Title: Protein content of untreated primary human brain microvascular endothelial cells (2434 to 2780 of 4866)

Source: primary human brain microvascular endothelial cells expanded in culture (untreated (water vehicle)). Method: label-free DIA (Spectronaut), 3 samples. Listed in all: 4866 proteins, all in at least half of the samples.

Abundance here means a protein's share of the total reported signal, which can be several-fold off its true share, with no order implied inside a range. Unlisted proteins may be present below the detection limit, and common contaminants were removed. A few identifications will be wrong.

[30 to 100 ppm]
• CHMP2A – Charged multivesicular body protein 2a
• CTTNBP2NL – CTTNBP2 N-terminal-like protein
• DR1 – Protein Dr1
• HBS1L – HBS1-like protein
• MRPL2 – Large ribosomal subunit protein uL2m
• NCK1 – SH2/SH3 adapter protein NCK1
• SMPD4 – Sphingomyelin phosphodiesterase 4
• TACO1 – Translational activator of cytochrome c oxidase 1
• UBE4A – Ubiquitin conjugation factor E4 A

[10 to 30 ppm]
• AAMP – Angio-associated migratory cell protein
• ABHD12 – Lysophosphatidylserine lipase ABHD12
• ACAA1 – 3-ketoacyl-CoA thiolase, peroxisomal
• ACADSB – Short/branched chain specific acyl-CoA dehydrogenase, mitochondrial
• ACOT1 – Acyl-coenzyme A thioesterase 1
• ACSL1 – Long-chain-fatty-acid--CoA ligase 1
• ACSS2 – Acetyl-coenzyme A synthetase, cytoplasmic
• ADD3 – Gamma-adducin
• ADGRL4 – Adhesion G protein-coupled receptor L4
• AFAP1 – Actin filament-associated protein 1
• AGA – N(4)-(beta-N-acetylglucosaminyl)-L-asparaginase
• AKAP9 – A-kinase anchor protein 9
• ANO10 – Anoctamin-10
• AP1S2 – AP-1 complex subunit sigma-2
• ARAP1 – Arf-GAP with Rho-GAP domain, ANK repeat and PH domain-containing protein 1
• ARF5 – ADP-ribosylation factor 5
• ARFGEF1 – Brefeldin A-inhibited guanine nucleotide-exchange protein 1
• ARHGEF7 – Rho guanine nucleotide exchange factor 7
• ARMT1 – Damage-control phosphatase ARMT1
• ARRB1 – Beta-arrestin-1
• ASMTL – Probable bifunctional dTTP/UTP pyrophosphatase/methyltransferase protein
• ATG7 – Ubiquitin-like modifier-activating enzyme ATG7
• ATP1B1 – Sodium/potassium-transporting ATPase subunit beta-1
• ATP6V1D – V-type proton ATPase subunit D
• ATP6V1H – V-type proton ATPase subunit H
• BAG2 – BAG family molecular chaperone regulator 2
• BCR – Breakpoint cluster region protein
• BCS1L – Mitochondrial chaperone BCS1
• BIN1 – Myc box-dependent-interacting protein 1
• BIRC6 – Dual E2 ubiquitin-conjugating enzyme/E3 ubiquitin-protein ligase BIRC6
• BMS1 – Ribosome biogenesis protein BMS1 homolog
• BTF3L4 – Transcription factor BTF3 homolog 4
• C5orf51
• CACNA2D1 – Voltage-dependent calcium channel subunit alpha-2/delta-1
• CAVIN3 – Caveolae-associated protein 3
• CC2D1B – Coiled-coil and C2 domain-containing protein 1B
• CD2BP2 – CD2 antigen cytoplasmic tail-binding protein 2
• CD99 – CD99 antigen
• CDH2 – Cadherin-2
• CDK17 – Cyclin-dependent kinase 17
• CDK4 – Cyclin-dependent kinase 4
• CDK9 – Cyclin-dependent kinase 9
• CERS2 – Ceramide synthase 2
• CHCHD2 – Coiled-coil-helix-coiled-coil-helix domain-containing protein 2
• CHMP3 – Charged multivesicular body protein 3
• CLASP1 – CLIP-associating protein 1
• CMBL – Carboxymethylenebutenolidase homolog
• CMTR1 – Cap-specific mRNA (nucleoside-2'-O-)-methyltransferase 1
• CNPY4 – Protein canopy homolog 4
• CNRIP1 – CB1 cannabinoid receptor-interacting protein 1
• COG2 – Conserved oligomeric Golgi complex subunit 2
• COG7 – Conserved oligomeric Golgi complex subunit 7
• COMMD3 – COMM domain-containing protein 3
• CPT2 – Carnitine O-palmitoyltransferase 2, mitochondrial
• CREB1 – Cyclic AMP-responsive element-binding protein 1
• CRYZL1 – Quinone oxidoreductase-like protein 1
• CSNK1D – Casein kinase I isoform delta
• CTPS2 – CTP synthase 2
• CWF19L1 – CWF19-like protein 1
• DCK – Deoxycytidine kinase
• DDI2 – Protein DDI1 homolog 2
• DDX52 – Probable ATP-dependent RNA helicase DDX52
• DHFR – Dihydrofolate reductase
• DHRS1 – Dehydrogenase/reductase SDR family member 1
• DHX36 – ATP-dependent DNA/RNA helicase DHX36
• DHX38 – Pre-mRNA-splicing factor ATP-dependent RNA helicase PRP16
• DHX57 – Putative ATP-dependent RNA helicase DHX57
• DIP2A – Disco-interacting protein 2 homolog A
• DIS3L2 – DIS3-like exonuclease 2
• DLGAP5 – Disks large-associated protein 5
• DNAJC11 – DnaJ homolog subfamily C member 11
• DOCK4 – Dedicator of cytokinesis protein 4
• DOCK7 – Dedicator of cytokinesis protein 7
• DOHH – Deoxyhypusine hydroxylase
• DPY30 – Protein dpy-30 homolog
• DPYSL4 – Dihydropyrimidinase-related protein 4
• EDIL3 – EGF-like repeat and discoidin I-like domain-containing protein 3
• EI24 – Etoposide-induced protein 2.4 homolog
• EIF1AX – Eukaryotic translation initiation factor 1A, X-chromosomal
• EIF2D – Eukaryotic translation initiation factor 2D
• EIPR1 – EARP and GARP complex-interacting protein 1
• EMC7 – Endoplasmic reticulum membrane protein complex subunit 7
• EML1 – Echinoderm microtubule-associated protein-like 1
• EPN1 – Epsin-1
• ERLIN1 – Erlin-1
• FAM107B – Protein FAM107B
• FAM162A – Protein FAM162A
• FAM3C – Protein FAM3C
• FAM49A
• FAM96B
• FAR1 – Fatty acyl-CoA reductase 1
• FBN1 – Fibrillin-1
• FBXO22 – F-box only protein 22
• FBXO7 – F-box only protein 7
• FHL1 – Four and a half LIM domains protein 1
• FIP1L1 – Pre-mRNA 3'-end-processing factor FIP1
• FMNL3 – Formin-like protein 3
• FYCO1 – FYVE and coiled-coil domain-containing protein 1
• GABARAPL2 – Gamma-aminobutyric acid receptor-associated protein-like 2
• GATAD2A – Transcriptional repressor p66-alpha
• GEMIN4 – Gem-associated protein 4
• GJA1 – Gap junction alpha-1 protein
• GLIPR2 – Golgi-associated plant pathogenesis-related protein 1
• GLYR1 – Cytokine-like nuclear factor N-PAC
• GMDS – GDP-mannose 4,6 dehydratase
• GNA13 – Guanine nucleotide-binding protein subunit alpha-13
• GOLT1B – Vesicle transport protein GOT1B
• GPD1L – Glycerol-3-phosphate dehydrogenase 1-like protein
• GRK2 – Beta-adrenergic receptor kinase 1
• GSDMD – Gasdermin-D
• GSK3A – Glycogen synthase kinase-3 alpha
• GSTM2 – Glutathione S-transferase Mu 2
• GTF2F2 – General transcription factor IIF subunit 2
• GTF3C3 – General transcription factor 3C polypeptide 3
• GTF3C4 – General transcription factor 3C polypeptide 4
• HECTD3 – E3 ubiquitin-protein ligase HECTD3
• HELZ – Probable helicase with zinc finger domain
• HERC4 – Probable E3 ubiquitin-protein ligase HERC4
• HIBADH – 3-hydroxyisobutyrate dehydrogenase, mitochondrial
• HIP1 – Huntingtin-interacting protein 1
• HIST1H2AB
• HMBS – Porphobilinogen deaminase
• HMGCL – Hydroxymethylglutaryl-CoA lyase, mitochondrial
• HNRNPH2 – Heterogeneous nuclear ribonucleoprotein H2
• HTATSF1 – 17S U2 SnRNP complex component HTATSF1
• HYI – Putative hydroxypyruvate isomerase
• IFT27 – Intraflagellar transport protein 27 homolog
• IGBP1 – Immunoglobulin-binding protein 1
• IKBKAP
• IMPAD1
• INTS1 – Integrator complex subunit 1
• IQGAP3 – Ras GTPase-activating-like protein IQGAP3
• IRF2BP2 – Interferon regulatory factor 2-binding protein 2
• ISG15 – Ubiquitin-like protein ISG15
• ISOC1 – Isochorismatase domain-containing protein 1
• ITSN1 – Intersectin-1
• KIF13B – Kinesin-like protein KIF13B
• KNTC1 – Kinetochore-associated protein 1
• LAMTOR2 – Ragulator complex protein LAMTOR2
• LAMTOR3 – Ragulator complex protein LAMTOR3
• LIG3 – DNA ligase 3
• LIN7C – Protein lin-7 homolog C
• LMF2 – Lipase maturation factor 2
• LTN1 – E3 ubiquitin-protein ligase listerin
• LUC7L3 – Luc7-like protein 3
• LZIC – Protein LZIC
• MAD1L1 – Mitotic spindle assembly checkpoint protein MAD1
• MAN2B1 – Lysosomal alpha-mannosidase
• MCRIP1 – Mapk-regulated corepressor-interacting protein 1
• METAP1 – Methionine aminopeptidase 1
• METTL1 – tRNA (guanine-N(7)-)-methyltransferase
• MGLL – Monoglyceride lipase
• MIC13
• MICAL1 – [F-actin]-monooxygenase MICAL1
• MIEN1 – Migration and invasion enhancer 1
• MKRN2 – E3 ubiquitin-protein ligase makorin-2
• MMAB – Corrinoid adenosyltransferase MMAB
• MP68
• MPP5
• MPRIP – Myosin phosphatase Rho-interacting protein
• MRPL3 – Large ribosomal subunit protein uL3m
• MRPL40 – Large ribosomal subunit protein mL40
• MRPL43 – Large ribosomal subunit protein mL43
• MRPL47 – Large ribosomal subunit protein uL29m
• MRPL49 – Large ribosomal subunit protein mL49
• MRPS2 – Small ribosomal subunit protein uS2m
• MRPS7 – Small ribosomal subunit protein uS7m
• MSTO1 – Protein misato homolog 1
• MTMR6 – Phosphatidylinositol-3,5-bisphosphate 3-phosphatase MTMR6
• MTMR9 – Myotubularin-related protein 9
• MTX2 – Metaxin-2
• MYEF2 – Myelin expression factor 2
• MYO1D – Unconventional myosin-Id
• NAA10 – N-alpha-acetyltransferase 10
• NAA16 – N-alpha-acetyltransferase 16, NatA auxiliary subunit
• NACC1 – Nucleus accumbens-associated protein 1
• NBAS – NBAS subunit of NRZ tethering complex
• NCAPH – Condensin complex subunit 2
• NCBP2 – Nuclear cap-binding protein subunit 2
• NDRG1 – Protein NDRG1
• NDUFB11 – NADH dehydrogenase [ubiquinone] 1 beta subcomplex subunit 11, mitochondrial
• NDUFS6 – NADH dehydrogenase [ubiquinone] iron-sulfur protein 6, mitochondrial
• NECAP1 – Adaptin ear-binding coat-associated protein 1
• NEFM – Neurofilament medium polypeptide
• NEK7 – Serine/threonine-protein kinase Nek7
• NELFB – Negative elongation factor B
• NELFE – Negative elongation factor E
• NFU1 – NFU1 iron-sulfur cluster scaffold homolog, mitochondrial
• NHLRC2 – NHL repeat-containing protein 2
• NIP7 – 60S ribosome subunit biogenesis protein NIP7 homolog
• NLE1 – Notchless protein homolog 1
• NTMT1 – N-terminal Xaa-Pro-Lys N-methyltransferase 1
• NUDCD2 – NudC domain-containing protein 2
• NUDT19 – Acyl-coenzyme A diphosphatase NUDT19
• NUDT3 – Diphosphoinositol polyphosphate phosphohydrolase 1
• NUMB – Protein numb homolog
• NUP35 – Nucleoporin NUP35
• PAF1 – RNA polymerase II-associated factor 1 homolog
• PAWR – PRKC apoptosis WT1 regulator protein
• PC – Pyruvate carboxylase, mitochondrial
• PCK2 – Phosphoenolpyruvate carboxykinase [GTP], mitochondrial
• PDCL – Phosducin-like protein
• PEF1 – Peflin
• PFDN4 – Prefoldin subunit 4
• PHLDB1 – Pleckstrin homology-like domain family B member 1
• PHPT1 – 14 kDa phosphohistidine phosphatase
• PI4K2A – Phosphatidylinositol 4-kinase type 2-alpha
• PIEZO1 – Piezo-type mechanosensitive ion channel component 1
• PIGK – GPI-anchor transamidase
• PIK3R4 – Phosphoinositide 3-kinase regulatory subunit 4
• PIP4K2A – Phosphatidylinositol 5-phosphate 4-kinase type-2 alpha
• PLEKHO2 – Pleckstrin homology domain-containing family O member 2
• PLSCR3 – Phospholipid scramblase 3
• PLXNA4 – Plexin-A4
• PNKP – Bifunctional polynucleotide phosphatase/kinase
• PNO1 – RNA-binding protein PNO1
• POFUT1 – GDP-fucose protein O-fucosyltransferase 1
• POFUT2 – GDP-fucose protein O-fucosyltransferase 2
• POP1 – Ribonucleases P/MRP protein subunit POP1
• PPP1R12C – Protein phosphatase 1 regulatory subunit 12C
• PRPF38A – Pre-mRNA-splicing factor 38A
• PRPF4B
• PRRC2C – Protein PRRC2C
• PSMD10 – 26S proteasome non-ATPase regulatory subunit 10
• PTDSS1 – Phosphatidylserine synthase 1
• PTPRE – Receptor-type tyrosine-protein phosphatase epsilon
• PUM3 – Pumilio homolog 3
• PURB – Transcriptional regulator protein Pur-beta
• RABGEF1 – Rab5 GDP/GTP exchange factor
• RANBP6 – Ran-binding protein 6
• RANGRF – Ran guanine nucleotide release factor
• RBM5 – RNA-binding protein 5
• RBPMS – RNA-binding protein with multiple splicing
• RFTN1 – Raftlin
• RHOA – Transforming protein RhoA
• RHOT1 – Mitochondrial Rho GTPase 1
• RIOX1 – Ribosomal oxygenase 1
• RMDN3 – Regulator of microtubule dynamics protein 3
• RNF149 – E3 ubiquitin-protein ligase RNF149
• RP2 – Protein XRP2
• RPAP3 – RNA polymerase II-associated protein 3
• RPIA – Ribose-5-phosphate isomerase
• RPP38 – Ribonuclease P protein subunit p38
• RPS15 – Small ribosomal subunit protein uS19
• RRS1 – Ribosome biogenesis regulatory protein homolog
• SACS – Sacsin
• SAP30BP – SAP30-binding protein
• SAR1B – Small COPII coat GTPase SAR1B
• SARS2 – Serine--tRNA ligase, mitochondrial
• SCO1 – Protein SCO1 homolog, mitochondrial
• SEC14L2 – SEC14-like protein 2
• SEH1L – Nucleoporin SEH1
• SELENBP1 – Methanethiol oxidase
• SERPINB2 – Plasminogen activator inhibitor 2
• SHMT1 – Serine hydroxymethyltransferase, cytosolic
• SLC12A4 – Solute carrier family 12 member 4
• SLC16A3 – Monocarboxylate transporter 4
• SLC25A10 – Mitochondrial dicarboxylate carrier
• SLC2A1 – Solute carrier family 2, facilitated glucose transporter member 1
• SLC30A7 – Zinc transporter 7
• SLC35A4
• SLC4A1AP – Kanadaptin
• SLC7A5 – Large neutral amino acids transporter small subunit 1
• SMAP1 – Stromal membrane-associated protein 1
• SMARCE1 – SWI/SNF-related matrix-associated actin-dependent regulator of chromatin subfamily E member 1
• SMPD1 – Sphingomyelin phosphodiesterase
• SNX17 – Sorting nexin-17
• SOD2 – Superoxide dismutase [Mn], mitochondrial
• SP100 – Nuclear autoantigen Sp-100
• SPATS2L – SPATS2-like protein
• SPCS1 – Signal peptidase complex subunit 1
• SPG11 – Spatacsin
• SPNS1 – Protein spinster homolog 1
• SRGAP2 – SLIT-ROBO Rho GTPase-activating protein 2
• SRPK1 – SRSF protein kinase 1
• SRPK2 – SRSF protein kinase 2
• SRSF5 – Serine/arginine-rich splicing factor 5
• STAMBP – STAM-binding protein
• STAU2 – Double-stranded RNA-binding protein Staufen homolog 2
• SUPV3L1 – ATP-dependent RNA helicase SUPV3L1, mitochondrial
• SYAP1 – Synapse-associated protein 1
• TAOK1 – Serine/threonine-protein kinase TAO1
• TBC1D4 – TBC1 domain family member 4
• TBC1D5 – TBC1 domain family member 5
• TBL1XR1 – F-box-like/WD repeat-containing protein TBL1XR1
• TCP11L1 – T-complex protein 11-like protein 1
• TELO2 – Telomere length regulation protein TEL2 homolog
• THG1L – Probable tRNA(His) guanylyltransferase
• THOC2 – THO complex subunit 2
• THOC3 – THO complex subunit 3
• THOC6 – THO complex subunit 6
• TIAL1 – Nucleolysin TIAR
• TIMM8A – Mitochondrial import inner membrane translocase subunit Tim8 A
• TIMM8B – Mitochondrial import inner membrane translocase subunit Tim8 B
• TIMM9 – Mitochondrial import inner membrane translocase subunit Tim9
• TMA7 – Translation machinery-associated protein 7
• TMEM126A – Transmembrane protein 126A
• TMEM165 – Putative divalent cation/proton antiporter TMEM165
• TMEM167A – Protein kish-A
• TMLHE – Trimethyllysine dioxygenase, mitochondrial
• TMTC3 – Protein O-mannosyl-transferase TMTC3
• TMX4 – Thioredoxin-related transmembrane protein 4
• TPMT – Thiopurine S-methyltransferase
• TRAPPC1 – Trafficking protein particle complex subunit 1
• TRAPPC5 – Trafficking protein particle complex subunit 5
• TRIM16 – Tripartite motif-containing protein 16
• TRIO – Triple functional domain protein
• TRIP10 – Cdc42-interacting protein 4
• TSC22D4 – TSC22 domain family protein 4
• TTC38 – Tetratricopeptide repeat protein 38
• TTC4 – Tetratricopeptide repeat protein 4
• TTC9C – Tetratricopeptide repeat protein 9C
• TUBA4A – Tubulin alpha-4A chain
• UBE2H – Ubiquitin-conjugating enzyme E2 H
• UBE3A – Ubiquitin-protein ligase E3A
• UBE3C – Ubiquitin-protein ligase E3C
• UBE4B – Ubiquitin conjugation factor E4 B
• UBL4A – Ubiquitin-like protein 4A
• UBLCP1 – Ubiquitin-like domain-containing CTD phosphatase 1
• UBXN4 – UBX domain-containing protein 4
• UBXN6 – UBX domain-containing protein 6
• UHRF2 – E3 ubiquitin-protein ligase UHRF2
• USMG5
• UTP14A – U3 small nucleolar RNA-associated protein 14 homolog A
• UTP15 – U3 small nucleolar RNA-associated protein 15 homolog
• UTP18 – U3 small nucleolar RNA-associated protein 18 homolog
• VAC14 – Protein VAC14 homolog
• VAT1L – Synaptic vesicle membrane protein VAT-1 homolog-like
• VPS28 – Vacuolar protein sorting-associated protein 28 homolog
• VPS53 – Vacuolar protein sorting-associated protein 53 homolog
• WASH3P/WASH2P – Putative WAS protein family homolog 3
• WDR26 – WD repeat-containing protein 26
• WDR3 – WD repeat-containing protein 3
• WDR44 – WD repeat-containing protein 44
• WDR6 – tRNA (34-2'-O)-methyltransferase regulator WDR6
• XXYLT1 – Xyloside xylosyltransferase 1
• YRDC – Threonylcarbamoyl-AMP synthase
• ZCCHC3 – Zinc finger CCHC domain-containing protein 3